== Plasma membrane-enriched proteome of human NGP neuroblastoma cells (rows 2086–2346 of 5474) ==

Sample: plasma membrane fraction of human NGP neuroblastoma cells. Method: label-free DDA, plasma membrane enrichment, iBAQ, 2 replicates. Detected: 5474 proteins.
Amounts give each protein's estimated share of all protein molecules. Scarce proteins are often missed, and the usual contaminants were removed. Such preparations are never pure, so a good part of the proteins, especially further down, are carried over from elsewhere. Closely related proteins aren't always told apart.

gene name,accession,description,amount (ppm)
UBA3,Q8TBC4,NEDD8-activating enzyme E1 catalytic subunit,36
ARL6IP6,Q8N6S5,ADP-ribosylation factor-like protein 6-interacting protein 6,36
COMMD8,Q9NX08,COMM domain-containing protein 8,36
CLCN5,P51795,H(+)/Cl(-) exchange transporter 5,36
DGKE,P52429,Diacylglycerol kinase epsilon,36
EXOSC1,Q9Y3B2,Exosome complex component CSL4,36
LMBRD2,Q68DH5,G-protein coupled receptor-associated protein LMBRD2,36
UBTF,P17480,Nucleolar transcription factor 1,36
ABHD12,Q8N2K0,Lysophosphatidylserine lipase ABHD12,36
TMEM11,P17152,"Transmembrane protein 11, mitochondrial",36
STAM,Q92783,Signal transducing adapter molecule 1,36
ABHD17C,Q6PCB6,Alpha/beta hydrolase domain-containing protein 17C,36
SNAP29,O95721,Synaptosomal-associated protein 29,36
MSTO1,Q9BUK6,Protein misato homolog 1,36
RAB3GAP1,Q15042,Rab3 GTPase-activating protein catalytic subunit,36
SMC4,Q9NTJ3,Structural maintenance of chromosomes protein 4,35
UTP18,Q9Y5J1,U3 small nucleolar RNA-associated protein 18 homolog,35
CD58,P19256,Lymphocyte function-associated antigen 3,35
KIF1A,Q12756,Kinesin-like protein KIF1A,35
PALS1,Q8N3R9,Protein PALS1,35
ITFG1,Q8TB96,T-cell immunomodulatory protein,35
NDUFA10,O95299,"NADH dehydrogenase [ubiquinone] 1 alpha subcomplex subunit 10, mitochondrial",35
TRIM59,Q8IWR1,Tripartite motif-containing protein 59,35
BLOC1S2,Q6QNY1,Biogenesis of lysosome-related organelles complex 1 subunit 2,35
GOLGA7B,Q2TAP0,Golgin subfamily A member 7B,35
POLR2B,P30876,DNA-directed RNA polymerase II subunit RPB2,35
PLAA,Q9Y263,Phospholipase A-2-activating protein,35
CLINT1,Q14677,Clathrin interactor 1,35
MANEAL,Q5VSG8,"Glycoprotein endo-alpha-1,2-mannosidase-like protein",35
NCAPG,Q9BPX3,Condensin complex subunit 3,35
ZFR,Q96KR1,Zinc finger RNA-binding protein,35
SMARCA4,P51532,SWI/SNF-related matrix-associated actin-dependent regulator of chromatin subfamily A member 4,35
EXOSC6,Q5RKV6,Exosome complex component MTR3,35
PPID,Q08752,Peptidyl-prolyl cis-trans isomerase D,35
PWP1,Q13610,Periodic tryptophan protein 1 homolog,35
ADPRS,Q9NX46,ADP-ribosylhydrolase ARH3,35
LEMD2,Q8NC56,LEM domain-containing protein 2,35
AZI2,Q9H6S1,5-azacytidine-induced protein 2,35
NUP88,Q99567,Nuclear pore complex protein Nup88,35
SPAG9,O60271,C-Jun-amino-terminal kinase-interacting protein 4,35
DCAF7,P61962,DDB1- and CUL4-associated factor 7,35
GGCT,O75223,Gamma-glutamylcyclotransferase,35
CUL1,Q13616,Cullin-1,35
NAGA,P17050,Alpha-N-acetylgalactosaminidase,35
EXOC1,Q9NV70,Exocyst complex component 1,35
SDHC,Q99643,"Succinate dehydrogenase cytochrome b560 subunit, mitochondrial",35
PFDN1,O60925,Prefoldin subunit 1,35
DDX27,Q96GQ7,Probable ATP-dependent RNA helicase DDX27,35
RBFOX2/RBFOX1/RBFOX3,O43251,RNA binding protein fox-1 homolog 2,34
NDUFA8,P51970,NADH dehydrogenase [ubiquinone] 1 alpha subcomplex subunit 8,34
ANXA7,P20073,Annexin A7,34
BUD31,P41223,Protein BUD31 homolog,34
SRR,Q9GZT4,Serine racemase,34
GOLGA2,Q08379,Golgin subfamily A member 2,34
MAD2L1,Q13257,Mitotic spindle assembly checkpoint protein MAD2A,34
NDUFS7,O75251,"NADH dehydrogenase [ubiquinone] iron-sulfur protein 7, mitochondrial",34
HDDC2,Q7Z4H3,5'-deoxynucleotidase HDDC2,34
MED19,A0JLT2,Mediator of RNA polymerase II transcription subunit 19,34
ARHGEF7,Q14155,Rho guanine nucleotide exchange factor 7,34
UTP14A,Q9BVJ6,U3 small nucleolar RNA-associated protein 14 homolog A,34
TMEM268,Q5VZI3,Transmembrane protein 268,34
CNOT2,Q9NZN8,CCR4-NOT transcription complex subunit 2,34
DNAJC3,Q13217,DnaJ homolog subfamily C member 3,34
SLC38A7,Q9NVC3,Sodium-coupled neutral amino acid transporter 7,34
EMC6,Q9BV81,ER membrane protein complex subunit 6,34
PICALM,Q13492,Phosphatidylinositol-binding clathrin assembly protein,34
PRRC1,Q96M27,Protein PRRC1,34
ALG3,Q92685,"Dol-P-Man:Man(5)GlcNAc(2)-PP-Dol alpha-1,3-mannosyltransferase",34
GLRX3,O76003,Glutaredoxin-3,34
KIF2A,O00139,Kinesin-like protein KIF2A,34
QDPR,P09417,Dihydropteridine reductase,34
PTP4A3,O75365,Protein tyrosine phosphatase type IVA 3,34
PDCD10,Q9BUL8,Programmed cell death protein 10,33
CSK,P41240,Tyrosine-protein kinase CSK,33
SH3BGRL2,Q9UJC5,SH3 domain-binding glutamic acid-rich-like protein 2,33
GIT1,Q9Y2X7,ARF GTPase-activating protein GIT1,33
NIPA2,Q8N8Q9,Magnesium transporter NIPA2,33
ABCF2,Q9UG63,ATP-binding cassette sub-family F member 2,33
QPRT,Q15274,Nicotinate-nucleotide pyrophosphorylase [carboxylating],33
ARMCX3,Q9UH62,Armadillo repeat-containing X-linked protein 3,33
UMPS,P11172,Uridine 5'-monophosphate synthase,33
DLAT,P10515,"Dihydrolipoyllysine-residue acetyltransferase component of pyruvate dehydrogenase complex, mitochondrial",33
PWP2,Q15269,Periodic tryptophan protein 2 homolog,33
MPC2,O95563,Mitochondrial pyruvate carrier 2,33
CAPN5,O15484,Calpain-5,33
MFF,Q9GZY8,Mitochondrial fission factor,33
PRPSAP1,Q14558,Phosphoribosyl pyrophosphate synthase-associated protein 1,33
FUT8,Q9BYC5,"Alpha-(1,6)-fucosyltransferase",33
PLPBP,O94903,Pyridoxal phosphate homeostasis protein,33
PHPT1,Q9NRX4,14 kDa phosphohistidine phosphatase,33
AP2S1,P53680,AP-2 complex subunit sigma,33
BCLAF1,Q9NYF8,Bcl-2-associated transcription factor 1,33
SYMPK,Q92797,Symplekin,33
TRAPPC3,O43617,Trafficking protein particle complex subunit 3,33
ZCCHC3,Q9NUD5,Zinc finger CCHC domain-containing protein 3,33
THG1L,Q9NWX6,Probable tRNA(His) guanylyltransferase,33
SDC2,P34741,Syndecan-2,33
KPNA6,O60684,Importin subunit alpha-7,33
TUBGCP3,Q96CW5,Gamma-tubulin complex component 3,33
MAP2K1,Q02750,Dual specificity mitogen-activated protein kinase kinase 1,33
CMPK1,P30085,UMP-CMP kinase,33
PTPN11,Q06124,Tyrosine-protein phosphatase non-receptor type 11,33
SPG21,Q9NZD8,Maspardin,33
FRMD5,Q7Z6J6,FERM domain-containing protein 5,33
PSMD10,O75832,26S proteasome non-ATPase regulatory subunit 10,33
SELENOS,Q9BQE4,Selenoprotein S,33
RPRD1B,Q9NQG5,Regulation of nuclear pre-mRNA domain-containing protein 1B,33
AGPAT4,Q9NRZ5,1-acyl-sn-glycerol-3-phosphate acyltransferase delta,33
PALM2AKAP2,Q9Y2D5,PALM2-AKAP2 fusion protein,33
AP1B1,Q10567,AP-1 complex subunit beta-1,33
ARMC8,Q8IUR7,Armadillo repeat-containing protein 8,33
AHCYL1,O43865,S-adenosylhomocysteine hydrolase-like protein 1,32
UBR4,Q5T4S7,E3 ubiquitin-protein ligase UBR4,32
GPHN,Q9NQX3,Gephyrin,32
ABCD3,P28288,ATP-binding cassette sub-family D member 3,32
GALNT1,Q10472,Polypeptide N-acetylgalactosaminyltransferase 1,32
EXOSC9,Q06265,Exosome complex component RRP45,32
MTAP,Q13126,S-methyl-5'-thioadenosine phosphorylase,32
TBL3,Q12788,Transducin beta-like protein 3,32
MTOR,P42345,Serine/threonine-protein kinase mTOR,32
COQ9,O75208,"Ubiquinone biosynthesis protein COQ9, mitochondrial",32
EXOSC10,Q01780,Exosome complex component 10,32
XRCC1,P18887,DNA repair protein XRCC1,32
HUWE1,Q7Z6Z7,E3 ubiquitin-protein ligase HUWE1,32
TMX4,Q9H1E5,Thioredoxin-related transmembrane protein 4,32
EXOSC4,Q9NPD3,Exosome complex component RRP41,32
SRRM1,Q8IYB3,Serine/arginine repetitive matrix protein 1,32
TOR1A,O14656,Torsin-1A,32
CBR1,P16152,Carbonyl reductase [NADPH] 1,32
PDHB,P11177,"Pyruvate dehydrogenase E1 component subunit beta, mitochondrial",32
BORCS8,Q96FH0,BLOC-1-related complex subunit 8,32
NXF1,Q9UBU9,Nuclear RNA export factor 1,32
RTCA,O00442,RNA 3'-terminal phosphate cyclase,32
DFFA,O00273,DNA fragmentation factor subunit alpha,32
NRBP1,Q9UHY1,Nuclear receptor-binding protein,32
SNAP23,O00161,Synaptosomal-associated protein 23,32
GLA,P06280,Alpha-galactosidase A,32
HNRNPUL2,Q1KMD3,Heterogeneous nuclear ribonucleoprotein U-like protein 2,32
TMEM70,Q9BUB7,"Transmembrane protein 70, mitochondrial",32
COMMD4,Q9H0A8,COMM domain-containing protein 4,32
TXNDC15,Q96J42,Thioredoxin domain-containing protein 15,32
WDR36,Q8NI36,WD repeat-containing protein 36,32
SNX1,Q13596,Sorting nexin-1,31
SLC25A12,O75746,"Electrogenic aspartate/glutamate antiporter SLC25A12, mitochondrial",31
SUMO1,P63165,Small ubiquitin-related modifier 1,31
NDUFB9,Q9Y6M9,NADH dehydrogenase [ubiquinone] 1 beta subcomplex subunit 9,31
BYSL,Q13895,Bystin,31
NPLOC4,Q8TAT6,Nuclear protein localization protein 4 homolog,31
CPLX1,O14810,Complexin-1,31
CCAR1,Q8IX12,Cell division cycle and apoptosis regulator protein 1,31
ATP2B2,Q01814,Plasma membrane calcium-transporting ATPase 2,31
DNAJC7,Q99615,DnaJ homolog subfamily C member 7,31
THRAP3,Q9Y2W1,Thyroid hormone receptor-associated protein 3,31
CYRIB,Q9NUQ9,CYFIP-related Rac1 interactor B,31
TGFBRAP1,Q8WUH2,Transforming growth factor-beta receptor-associated protein 1,31
TOMM5,Q8N4H5,Mitochondrial import receptor subunit TOM5 homolog,31
SART1,O43290,U4/U6.U5 tri-snRNP-associated protein 1,31
ANKRD28,O15084,Serine/threonine-protein phosphatase 6 regulatory ankyrin repeat subunit A,31
ARRB2,P32121,Beta-arrestin-2,31
DCTN5,Q9BTE1,Dynactin subunit 5,31
NDUFC2/NDUFC2-KCTD14,O95298,NADH dehydrogenase [ubiquinone] 1 subunit C2,31
PLD6,Q8N2A8,Mitochondrial cardiolipin hydrolase,31
RPS4Y1,P22090,"Small ribosomal subunit protein eS4, Y isoform 1",31
ABI1,Q8IZP0,Abl interactor 1,31
BNIP1,Q12981,Vesicle transport protein SEC20,31
BET1L,Q9NYM9,BET1-like protein,31
RIOX1,Q9H6W3,Ribosomal oxygenase 1,31
SEC31A,O94979,Protein transport protein Sec31A,31
CLN5,O75503,Bis(monoacylglycero)phosphate synthase CLN5,31
SBNO1,A3KN83,Protein strawberry notch homolog 1,31
NDUFB8,O95169,"NADH dehydrogenase [ubiquinone] 1 beta subcomplex subunit 8, mitochondrial",31
PAK1IP1,Q9NWT1,p21-activated protein kinase-interacting protein 1,31
PIN4,Q9Y237,Peptidyl-prolyl cis-trans isomerase NIMA-interacting 4,31
RP2,O75695,Protein XRP2,31
CSNK1G3,Q9Y6M4,Casein kinase I isoform gamma-3,31
C19orf25,Q9UFG5,UPF0449 protein C19orf25,31
SAR1B,Q9Y6B6,Small COPII coat GTPase SAR1B,31
DIPK2A,Q8NDZ4,Divergent protein kinase domain 2A,31
LONP1,P36776,"Lon protease homolog, mitochondrial",31
LHFPL4,Q7Z7J7,LHFPL tetraspan subfamily member 4 protein,31
NOL11,Q9H8H0,Nucleolar protein 11,30
LSM8,O95777,U6 snRNA-associated Sm-like protein LSm8,30
ALG8,Q9BVK2,"Dolichyl pyrophosphate Glc1Man9GlcNAc2 alpha-1,3-glucosyltransferase",30
MPHOSPH6,Q99547,M-phase phosphoprotein 6,30
ZNRF2,Q8NHG8,E3 ubiquitin-protein ligase ZNRF2,30
GORASP1,Q9BQQ3,Golgi reassembly-stacking protein 1,30
LSM4,Q9Y4Z0,U6 snRNA-associated Sm-like protein LSm4,30
TTC19,Q6DKK2,"Tetratricopeptide repeat protein 19, mitochondrial",30
COX20,Q5RI15,"Cytochrome c oxidase assembly protein COX20, mitochondrial",30
SEC62,Q99442,Translocation protein SEC62,30
UQCC2,Q9BRT2,Ubiquinol-cytochrome c reductase complex assembly factor 2,30
HEXB,P07686,Beta-hexosaminidase subunit beta,30
C12orf57,Q99622,Protein C10,30
CPT1C,Q8TCG5,Palmitoyl thioesterase CPT1C,30
CYB5R1,Q9UHQ9,NADH-cytochrome b5 reductase 1,30
FMNL2,Q96PY5,Formin-like protein 2,30
SH3BGRL3,Q9H299,SH3 domain-binding glutamic acid-rich-like protein 3,30
NSFL1C,Q9UNZ2,NSFL1 cofactor p47,30
ARMC1,Q9NVT9,Armadillo repeat-containing protein 1,30
U2SURP,O15042,U2 snRNP-associated SURP motif-containing protein,30
CNNM4,Q6P4Q7,Metal transporter CNNM4,30
GSTM2,P28161,Glutathione S-transferase Mu 2,30
NUP35,Q8NFH5,Nucleoporin NUP35,30
RAB13,P51153,Ras-related protein Rab-13,30
SLC19A1,P41440,Reduced folate transporter,30
DHCR24,Q15392,Delta(24)-sterol reductase,30
OGFOD3,Q6PK18,2-oxoglutarate and iron-dependent oxygenase domain-containing protein 3,30
TBRG4,Q969Z0,FAST kinase domain-containing protein 4,30
ADRM1,Q16186,Proteasomal ubiquitin receptor ADRM1,30
TOP2B,Q02880,DNA topoisomerase 2-beta,30
ANAPC5,Q9UJX4,Anaphase-promoting complex subunit 5,30
MYCBP,Q99417,c-Myc-binding protein,30
WDR46,O15213,WD repeat-containing protein 46,29
SNX4,O95219,Sorting nexin-4,29
VPS18,Q9P253,Vacuolar protein sorting-associated protein 18 homolog,29
EMILIN1,Q9Y6C2,EMILIN-1,29
CMC1,Q7Z7K0,COX assembly mitochondrial protein homolog,29
ACSL1,P33121,Long-chain-fatty-acid--CoA ligase 1,29
GMPS,P49915,GMP synthase [glutamine-hydrolyzing],29
MPHOSPH10,O00566,U3 small nucleolar ribonucleoprotein protein MPP10,29
CCZ1/CCZ1B,P86791,Vacuolar fusion protein CCZ1 homolog,29
PLXDC2,Q6UX71,Plexin domain-containing protein 2,29
CPNE1,Q99829,Copine-1,29
CORO7,P57737,Coronin-7,29
DDX39A,O00148,ATP-dependent RNA helicase DDX39A,29
PSPH,P78330,Phosphoserine phosphatase,29
BRI3BP,Q8WY22,BRI3-binding protein,29
OCIAD1,Q9NX40,OCIA domain-containing protein 1,29
MSH2,P43246,DNA mismatch repair protein Msh2,29
GET4,Q7L5D6,Golgi to ER traffic protein 4 homolog,29
SEL1L,Q9UBV2,Protein sel-1 homolog 1,29
PCDHB16,Q9NRJ7,Protocadherin beta-16,29
MRPL4,Q9BYD3,Large ribosomal subunit protein uL4m,29
SEH1L,Q96EE3,Nucleoporin SEH1,29
MCM6,Q14566,DNA replication licensing factor MCM6,29
CHERP,Q8IWX8,Calcium homeostasis endoplasmic reticulum protein,29
POGZ,Q7Z3K3,Pogo transposable element with ZNF domain,29
GRIK3,Q13003,"Glutamate receptor ionotropic, kainate 3",29
CD2BP2,O95400,CD2 antigen cytoplasmic tail-binding protein 2,29
PTGFRN,Q9P2B2,Prostaglandin F2 receptor negative regulator,29
SPTLC2,O15270,Serine palmitoyltransferase 2,29
TMOD3,Q9NYL9,Tropomodulin-3,29
NDUFAF4,Q9P032,NADH dehydrogenase [ubiquinone] 1 alpha subcomplex assembly factor 4,29
STAMBP,O95630,STAM-binding protein,29
BCHE,P06276,Cholinesterase,29
WWOX,Q9NZC7,WW domain-containing oxidoreductase,29
RNF7,Q9UBF6,RING-box protein 2,29
MDN1,Q9NU22,Midasin,28
APEH,P13798,Acylamino-acid-releasing enzyme,28
WDR75,Q8IWA0,WD repeat-containing protein 75,28
GPC1,P35052,Glypican-1,28
TMEM132A,Q24JP5,Transmembrane protein 132A,28
PPM1B,O75688,Protein phosphatase 1B,28
NAA50,Q9GZZ1,N-alpha-acetyltransferase 50,28
DDX56,Q9NY93,Probable ATP-dependent RNA helicase DDX56,28
SAMD4B,Q5PRF9,Protein Smaug homolog 2,28
UQCC1,Q9NVA1,Ubiquinol-cytochrome c reductase complex assembly factor 1,28
LPCAT3,Q6P1A2,Lysophospholipid acyltransferase 5,28
FNTA,P49354,Protein farnesyltransferase/geranylgeranyltransferase type-1 subunit alpha,28
RBM3,P98179,RNA-binding protein 3,28
PMVK,Q15126,Phosphomevalonate kinase,28